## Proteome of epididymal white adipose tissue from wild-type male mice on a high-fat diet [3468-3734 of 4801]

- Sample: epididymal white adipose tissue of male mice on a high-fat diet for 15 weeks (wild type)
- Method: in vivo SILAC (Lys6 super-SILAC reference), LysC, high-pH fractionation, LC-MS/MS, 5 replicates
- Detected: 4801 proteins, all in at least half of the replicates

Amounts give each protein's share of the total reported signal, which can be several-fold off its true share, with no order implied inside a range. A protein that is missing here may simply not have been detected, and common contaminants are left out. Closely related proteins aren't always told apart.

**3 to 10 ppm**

| gene | accession | description |
| --- | --- | --- |
| Aarsd1 | Q3THG9 | Alanyl-tRNA editing protein Aarsd1 |
| Abca9 | Q8K449 | ATP-binding cassette sub-family A member 9 |
| Abhd16a | Q9Z1Q2 | Phosphatidylserine lipase ABHD16A |
| Abhd4 | Q8VD66 | (Lyso)-N-acylphosphatidylethanolamine lipase |
| Acp2 | P24638 | Lysosomal acid phosphatase |
| Adck1 | Q9D0L4 | AarF domain-containing protein kinase 1 |
| Ahsa2 | Q8N9S3 | Activator of 90 kDa heat shock protein ATPase homolog 2 |
| Aldh3a1 | P47739 | Aldehyde dehydrogenase, dimeric NADP-preferring |
| Amdhd2 | Q8JZV7 | N-acetylglucosamine-6-phosphate deacetylase |
| Arhgap12 | Q8C0D4 | Rho GTPase-activating protein 12 |
| Arhgap35 | Q91YM2 | Rho GTPase-activating protein 35 |
| Arih1 | Q9Z1K5 | E3 ubiquitin-protein ligase ARIH1 |
| Aspscr1 | Q8VBT9 | Tether containing UBX domain for GLUT4 |
| Atp13a1 | Q9EPE9 | Endoplasmic reticulum transmembrane helix translocase |
| Bag2 | Q91YN9 | BAG family molecular chaperone regulator 2 |
| Bcs1l | Q9CZP5 | Mitochondrial chaperone BCS1 |
| Becn1 | O88597 | Beclin-1 |
| Bet1l | O35153 | BET1-like protein |
| Birc6 | O88738 | Dual E2 ubiquitin-conjugating enzyme/E3 ubiquitin-protein ligase BIRC6 |
| Bmp2k | Q91Z96 | BMP-2-inducible protein kinase |
| Borcs7 | Q9CRC6 | BLOC-1-related complex subunit 7 |
| Braf | P28028 | Serine/threonine-protein kinase B-raf |
| Brap | Q99MP8 | BRCA1-associated protein |
| Btk | P35991 | Tyrosine-protein kinase BTK |
| C1ra/C1rb | Q8CG16 | Complement C1r-A subcomponent |
| C2 | P21180 | Complement C2 |
| Cab39l | Q9DB16 | Calcium-binding protein 39-like |
| Ccdc134 | Q8C7V8 | Coiled-coil domain-containing protein 134 |
| Ccdc43 | Q9CR29 | Coiled-coil domain-containing protein 43 |
| Ccdc69 | Q3TCJ8 | Coiled-coil domain-containing protein 69 |
| Ccs | Q9WU84 | Copper chaperone for superoxide dismutase |
| Cd59a | O55186 | CD59A glycoprotein |
| Cebpa | P53566 | CCAAT/enhancer-binding protein alpha |
| Ces2c | Q91WG0 | Acylcarnitine hydrolase |
| Chchd2 | Q9D1L0 | Coiled-coil-helix-coiled-coil-helix domain-containing protein 2 |
| Clip2 | Q9Z0H8 | CAP-Gly domain-containing linker protein 2 |
| Cmc2 | Q8K199 | COX assembly mitochondrial protein 2 homolog |
| Commd3 | Q63829 | COMM domain-containing protein 3 |
| Commd7 | Q8BG94 | COMM domain-containing protein 7 |
| Coro2b | Q8BH44 | Coronin-2B |
| Cpsf7 | Q8BTV2 | Cleavage and polyadenylation specificity factor subunit 7 |
| Crnkl1 | P63154 | Crooked neck-like protein 1 |
| Cstf2 | Q8BIQ5 | Cleavage stimulation factor subunit 2 |
| Cstf3 | Q99LI7 | Cleavage stimulation factor subunit 3 |
| Ctbp2 | P56546 | C-terminal-binding protein 2 |
| Ctcf | Q61164 | Transcriptional repressor CTCF |
| Ctr9 | Q62018 | RNA polymerase-associated protein CTR9 homolog |
| Cul4b | A2A432 | Cullin-4B |
| Cxadr | P97792 | Coxsackievirus and adenovirus receptor homolog |
| Cybc1 | Q3TYS2 | Cytochrome b-245 chaperone 1 |
| Cyria | Q8BHZ0 | CYFIP-related Rac1 interactor A |
| Diablo | Q9JIQ3 | Diablo IAP-binding mitochondrial protein |
| Dmbt1 | Q60997 | Scavenger receptor cysteine-rich domain-containing protein DMBT1 |
| Dnajb12 | Q9QYI4 | DnaJ homolog subfamily B member 12 |
| Dnajb2 | Q9QYI5 | DnaJ homolog subfamily B member 2 |
| Dpp7 | Q9ET22 | Dipeptidyl peptidase 2 |
| Drap1 | Q9D6N5 | Dr1-associated corepressor |
| Dynlt3 | P56387 | Dynein light chain Tctex-type 3 |
| Eif1a | Q60872 | Eukaryotic translation initiation factor 1A |
| Eif2b2 | Q99LD9 | Translation initiation factor eIF2B subunit beta |
| Eipr1 | Q8K0G5 | EARP and GARP complex-interacting protein 1 |
| Elmo1 | Q8BPU7 | Engulfment and cell motility protein 1 |
| Emc3 | Q99KI3 | ER membrane protein complex subunit 3 |
| Epdr1 | Q99M71 | Mammalian ependymin-related protein 1 |
| Exoc1 | Q8R3S6 | Exocyst complex component 1 |
| Exosc3 | Q7TQK4 | Exosome complex component RRP40 |
| Faim | Q9WUD8 | Fas apoptotic inhibitory molecule 1 |
| Far1 | Q922J9 | Fatty acyl-CoA reductase 1 |
| Farp1 | F8VPU2 | FERM, ARHGEF and pleckstrin domain-containing protein 1 |
| Fbp1 | Q9QXD6 | Fructose-1,6-bisphosphatase 1 |
| Fbxo22 | Q78JE5 | F-box only protein 22 |
| Fdx1 | P46656 | Adrenodoxin, mitochondrial |
| Fez2 | Q6TYB5 | Fasciculation and elongation protein zeta-2 |
| Filip1 | Q9CS72 | Filamin-A-interacting protein 1 |
| Fmc1 | Q9CR13 | Protein FMC1 homolog |
| Frg1 | P97376 | Protein FRG1 |
| Fxr2 | Q9WVR4 | RNA-binding protein FXR2 |
| Fyttd1 | Q91Z49 | UAP56-interacting factor |
| Gatad2b | Q8VHR5 | Transcriptional repressor p66-beta |
| Gfpt2 | Q9Z2Z9 | Glutamine--fructose-6-phosphate aminotransferase [isomerizing] 2 |
| Ggh | Q9Z0L8 | Gamma-glutamyl hydrolase |
| Gkap1 | Q9JMB0 | G kinase-anchoring protein 1 |
| Gla | P51569 | Alpha-galactosidase A |
| Gnao1 | P18872 | Guanine nucleotide-binding protein G(o) subunit alpha |
| Gngt2 | Q61017 | Guanine nucleotide-binding protein G(I)/G(S)/G(O) subunit gamma-T2 |
| Gsdme | Q9Z2D3 | Gasdermin-E |
| Gucy1a1 | Q9ERL9 | Guanylate cyclase soluble subunit alpha-1 |
| Hacd3 | Q8K2C9 | Very-long-chain (3R)-3-hydroxyacyl-CoA dehydratase 3 |
| Heph | Q9Z0Z4 | Hephaestin |
| Hexim1 | Q8R409 | Protein HEXIM1 |
| Hgfac | Q9R098 | Hepatocyte growth factor activator serine protease |
| Htra1 | Q9R118 | Serine protease HTRA1 |
| Iba57 | Q8CAK1 | Iron-sulfur cluster assembly factor IBA57, mitochondrial |
| Icam2 | P35330 | Intercellular adhesion molecule 2 |
| Ifit3 | Q64345 | Interferon-induced protein with tetratricopeptide repeats 3 |
| Iigp1 | Q9QZ85 | Interferon-inducible GTPase 1 |
| Ilvbl | Q8BU33 | 2-hydroxyacyl-CoA lyase 2 |
| Inf2 | Q0GNC1 | Inverted formin-2 |
| Inppl1 | Q6P549 | Phosphatidylinositol 3,4,5-trisphosphate 5-phosphatase 2 |
| Itgb5 | O70309 | Integrin beta-5 |
| Iws1 | Q8C1D8 | Protein IWS1 homolog |
| Klhl41 | A2AUC9 | Kelch-like protein 41 |
| Lamtor1 | Q9CQ22 | Ragulator complex protein LAMTOR1 |
| Larp4 | Q8BWW4 | La-related protein 4 |
| Lclat1 | Q3UN02 | Lysocardiolipin acyltransferase 1 |
| Limd1 | Q9QXD8 | LIM domain-containing protein 1 |
| Lman2l | P59481 | VIP36-like protein |
| Lrp2 | A2ARV4 | Low-density lipoprotein receptor-related protein 2 |
| Ltbp1 | Q8CG19 | Latent-transforming growth factor beta-binding protein 1 |
| Lyve1 | Q8BHC0 | Lymphatic vessel endothelial hyaluronic acid receptor 1 |
| Mad1l1 | Q9WTX8 | Mitotic spindle assembly checkpoint protein MAD1 |
| Magt1 | Q9CQY5 | Dolichyl-diphosphooligosaccharide--protein glycosyltransferase subunit MAGT1 |
| Map2k6 | P70236 | Dual specificity mitogen-activated protein kinase kinase 6 |
| Mcm3 | P25206 | DNA replication licensing factor MCM3 |
| Mcm7 | Q61881 | DNA replication licensing factor MCM7 |
| Mcrip1 | Q3UGS4 | Mapk-regulated corepressor-interacting protein 1 |
| Mest | Q07646 | Mesoderm-specific transcript protein |
| Mid1ip1 | Q9CQ20 | Mid1-interacting protein 1 |
| Mien1 | Q9CQ86 | Migration and invasion enhancer 1 |
| Mkrn2 | Q9ERV1 | E3 ubiquitin-protein ligase makorin-2 |
| Mmp2 | P33434 | 72 kDa type IV collagenase |
| Mre11 | Q61216 | Double-strand break repair protein MRE11 |
| Mrpl18 | Q9CQL5 | Large ribosomal subunit protein uL18m |
| Mrpl20 | Q9CQL4 | Large ribosomal subunit protein bL20m |
| Mrpl24 | Q9CQ06 | Large ribosomal subunit protein uL24m |
| Mrpl32 | Q9DCI9 | Large ribosomal subunit protein bL32m |
| Mrpl33 | Q9CQP0 | Large ribosomal subunit protein bL33m |
| Mrpl48 | Q8JZS9 | Large ribosomal subunit protein mL48 |
| Mrpl54 | Q9CPW3 | Large ribosomal subunit protein mL54 |
| Mrps12 | O35680 | Small ribosomal subunit protein uS12m |
| Mrps24 | Q9CQV5 | Small ribosomal subunit protein uS3m |
| Mtif3 | Q9CZD5 | Translation initiation factor IF-3, mitochondrial |
| Mtm1 | Q9Z2C5 | Myotubularin |
| Mtmr6 | Q8VE11 | Phosphatidylinositol-3,5-bisphosphate 3-phosphatase MTMR6 |
| Mtss1 | Q8R1S4 | Protein MTSS 1 |
| Mxra7 | Q9CZH7 | Matrix-remodeling-associated protein 7 |
| Mycbp2 | Q7TPH6 | E3 ubiquitin-protein ligase MYCBP2 |
| Myot | Q9JIF9 | Myotilin |
| Naaa | Q9D7V9 | N-acylethanolamine-hydrolyzing acid amidase |
| Nadk2 | Q8C5H8 | NAD kinase 2, mitochondrial |
| Ncf2 | O70145 | Neutrophil cytosol factor 2 |
| Ncoa5 | Q91W39 | Nuclear receptor coactivator 5 |
| Ndufaf5 | A2APY7 | Arginine-hydroxylase NDUFAF5, mitochondrial |
| Ndufaf6 | A2AIL4 | NADH dehydrogenase (ubiquinone) complex I, assembly factor 6 |
| Ndufaf7 | Q9CWG8 | Protein arginine methyltransferase NDUFAF7, mitochondrial |
| Nfkb2 | Q9WTK5 | Nuclear factor NF-kappa-B p100 subunit |
| Nkiras2 | Q9CR56 | NF-kappa-B inhibitor-interacting Ras-like protein 2 |
| Nop2 | Q922K7 | 28S rRNA (cytosine-C(5))-methyltransferase |
| Nr3c1 | P06537 | Glucocorticoid receptor |
| Ntpcr | Q9CQA9 | Cancer-related nucleoside-triphosphatase homolog |
| Nxf1 | Q99JX7 | Nuclear RNA export factor 1 |
| Oard1 | Q8R5F3 | ADP-ribose glycohydrolase OARD1 |
| Odf1 | Q61999 | Outer dense fiber protein 1 |
| Oga | Q9EQQ9 | Protein O-GlcNAcase |
| Ogfr | Q99PG2 | Opioid growth factor receptor |
| Os9 | Q8K2C7 | Protein OS-9 |
| Otud4 | B2RRE7 | OTU domain-containing protein 4 |
| Paf1 | Q8K2T8 | RNA polymerase II-associated factor 1 homolog |
| Paox | Q8C0L6 | Peroxisomal N(1)-acetyl-spermine/spermidine oxidase |
| Papss1 | Q60967 | Bifunctional 3'-phosphoadenosine 5'-phosphosulfate synthase 1 |
| Pctp | P53808 | Phosphatidylcholine transfer protein |
| Pde12 | Q3TIU4 | 2',5'-phosphodiesterase 12 |
| Pdlim4 | P70271 | PDZ and LIM domain protein 4 |
| Pdpr | Q7TSQ8 | Pyruvate dehydrogenase phosphatase regulatory subunit, mitochondrial |
| Pds5a | Q6A026 | Sister chromatid cohesion protein PDS5 homolog A |
| Pef1 | Q8BFY6 | Peflin |
| Phykpl | Q8R1K4 | 5-phosphohydroxy-L-lysine phospho-lyase |
| Pik3r4 | Q8VD65 | Phosphoinositide 3-kinase regulatory subunit 4 |
| Pisd | Q8BSF4 | Phosphatidylserine decarboxylase proenzyme, mitochondrial |
| Pitpnc1 | Q8K4R4 | Cytoplasmic phosphatidylinositol transfer protein 1 |
| Pla2g15 | Q8VEB4 | Lysosomal phospholipase A and acyltransferase |
| Plxnd1 | Q3UH93 | Plexin-D1 |
| Pofut2 | Q8VHI3 | GDP-fucose protein O-fucosyltransferase 2 |
| Polrmt | Q8BKF1 | DNA-directed RNA polymerase, mitochondrial |
| Ppil3 | Q9D6L8 | Peptidyl-prolyl cis-trans isomerase-like 3 |
| Ppip5k1 | A2ARP1 | Inositol hexakisphosphate and diphosphoinositol-pentakisphosphate kinase 1 |
| Ppp1r8 | Q8R3G1 | Nuclear inhibitor of protein phosphatase 1 |
| Ppp4r3a | Q6P2K6 | Serine/threonine-protein phosphatase 4 regulatory subunit 3A |
| Prkab2 | Q6PAM0 | 5'-AMP-activated protein kinase subunit beta-2 |
| Prpsap2 | Q8R574 | Phosphoribosyl pyrophosphate synthase-associated protein 2 |
| Ptgs1 | P22437 | Prostaglandin G/H synthase 1 |
| Pum2 | Q80U58 | Pumilio homolog 2 |
| Pxmp4 | Q9JJW0 | Peroxisomal membrane protein 4 |
| Pycr3 | Q9DCC4 | Pyrroline-5-carboxylate reductase 3 |
| Q3TQI7 | Q3TQI7 | Splicing factor C9orf78 homolog |
| Q5EBG8 | Q5EBG8 | Uncharacterized protein C1orf50 homolog |
| Rab12 | P35283 | Ras-related protein Rab-12 |
| Rab3a | P63011 | Ras-related protein Rab-3A |
| Rab3d | P35276 | Ras-related protein Rab-3D |
| Rabif | Q91X96 | Guanine nucleotide exchange factor MSS4 |
| Rap2c | Q8BU31 | Ras-related protein Rap-2c |
| Rarres2 | Q9DD06 | Retinoic acid receptor responder protein 2 |
| Rbm22 | Q8BHS3 | Pre-mRNA-splicing factor RBM22 |
| Rbm42 | Q91V81 | RNA-binding protein 42 |
| Rbm47 | Q91WT8 | RNA-binding protein 47 |
| Rbpms2 | Q8VC52 | RNA-binding protein with multiple splicing 2 |
| Rdh11 | Q9QYF1 | Retinol dehydrogenase 11 |
| Reep3 | Q99KK1 | Receptor expression-enhancing protein 3 |
| Rhob | P62746 | Rho-related GTP-binding protein RhoB |
| Rimoc1 | Q8BR90 | RAB7A-interacting MON1-CCZ1 complex subunit 1 |
| Ripor1 | Q68FE6 | Rho family-interacting cell polarization regulator 1 |
| Rnf114 | Q9ET26 | E3 ubiquitin-protein ligase RNF114 |
| Rnf2 | Q9CQJ4 | E3 ubiquitin-protein ligase RING2 |
| Rrp9 | Q91WM3 | U3 small nucleolar RNA-interacting protein 2 |
| S100b | P50114 | Protein S100-B |
| Samd9l | Q69Z37 | Sterile alpha motif domain-containing protein 9-like |
| Sars2 | Q9JJL8 | Serine--tRNA ligase, mitochondrial |
| Sash1 | P59808 | SAM and SH3 domain-containing protein 1 |
| Scarb1 | Q61009 | Scavenger receptor class B member 1 |
| Scrn1 | Q9CZC8 | Secernin-1 |
| Sdr39u1 | Q5M8N4 | Epimerase family protein SDR39U1 |
| Sec11c | Q9D8V7 | Signal peptidase complex catalytic subunit SEC11C |
| Septin6 | Q9R1T4 | Septin-6 |
| Sfn | O70456 | 14-3-3 protein sigma |
| Sipa1 | P46062 | Signal-induced proliferation-associated protein 1 |
| Slc12a2 | P55012 | Solute carrier family 12 member 2 |
| Slc12a7 | Q9WVL3 | Solute carrier family 12 member 7 |
| Slc25a19 | Q9DAM5 | Mitochondrial thiamine pyrophosphate carrier |
| Slc9a1 | Q61165 | Sodium/hydrogen exchanger 1 |
| Smarcc1 | P97496 | SWI/SNF complex subunit SMARCC1 |
| Smc1b | Q920F6 | Structural maintenance of chromosomes protein 1B |
| Smc5 | Q8CG46 | Structural maintenance of chromosomes protein 5 |
| Smim12 | Q78RX3 | Small integral membrane protein 12 |
| Smndc1 | Q8BGT7 | Survival of motor neuron-related-splicing factor 30 |
| Sorbs3 | Q9R1Z8 | Vinexin |
| Spag7 | Q7TNE3 | Sperm-associated antigen 7 |
| Spon1 | Q8VCC9 | Spondin-1 |
| Sptlc1 | O35704 | Serine palmitoyltransferase 1 |
| Srsf9 | Q9D0B0 | Serine/arginine-rich splicing factor 9 |
| Stambpl1 | Q76N33 | AMSH-like protease |
| Stard5 | Q9EPQ7 | StAR-related lipid transfer protein 5 |
| Stau1 | Q9Z108 | Double-stranded RNA-binding protein Staufen homolog 1 |
| Stk26 | Q99JT2 | Serine/threonine-protein kinase 26 |
| Stx6 | Q9JKK1 | Syntaxin-6 |
| Supv3l1 | Q80YD1 | ATP-dependent RNA helicase SUPV3L1, mitochondrial |
| Surf1 | P09925 | Surfeit locus protein 1 |
| Synpo | Q8CC35 | Synaptopodin |
| Tap1 | P21958 | Antigen peptide transporter 1 |
| Tbc1d13 | Q8R3D1 | TBC1 domain family member 13 |
| Tbk1 | Q9WUN2 | Serine/threonine-protein kinase TBK1 |
| Tbrg4 | Q91YM4 | FAST kinase domain-containing protein 4 |
| Tdrkh | Q80VL1 | Tudor and KH domain-containing protein |
| Tefm | Q5SSK3 | Transcription elongation factor, mitochondrial |
| Tgfb1i1 | Q62219 | Transforming growth factor beta-1-induced transcript 1 protein |
| Thtpa | Q8JZL3 | Thiamine-triphosphatase |
| Thyn1 | Q91YJ3 | Thymocyte nuclear protein 1 |
| Tmbim6 | Q9D2C7 | Bax inhibitor 1 |
| Tmem143 | Q8VD26 | Transmembrane protein 143 |
| Tmem214 | Q8BM55 | Transmembrane protein 214 |
| Tmem33 | Q9CR67 | Transmembrane protein 33 |
| Tmem65 | Q4VAE3 | Transmembrane protein 65 |
| Tmx1 | Q8VBT0 | Thioredoxin-related transmembrane protein 1 |
| Tnnc1 | P19123 | Troponin C, slow skeletal and cardiac muscles |
| Trim32 | Q8CH72 | E3 ubiquitin-protein ligase TRIM32 |
| Tstd3 | Q9D0B5 | Thiosulfate sulfurtransferase/rhodanese-like domain-containing protein 3 |
| Txnrd3 | Q99MD6 | Thioredoxin reductase 3 |
| Ubl7 | Q91W67 | Ubiquitin-like protein 7 |
| Uqcc2 | Q9CQY6 | Ubiquinol-cytochrome c reductase complex assembly factor 2 |
| Vps51 | Q3UVL4 | Vacuolar protein sorting-associated protein 51 homolog |
| Vps53 | Q8CCB4 | Vacuolar protein sorting-associated protein 53 homolog |
| Wars2 | Q9CYK1 | Tryptophan--tRNA ligase, mitochondrial |
| Washc3 | Q9CR27 | WASH complex subunit 3 |
| Washc4 | Q3UMB9 | WASH complex subunit 4 |
| Wdr26 | Q8C6G8 | WD repeat-containing protein 26 |
| Ybx3 | Q9JKB3 | Y-box-binding protein 3 |
| Znf330 | Q922H9 | Zinc finger protein 330 |
| Zw10 | O54692 | Centromere/kinetochore protein zw10 homolog |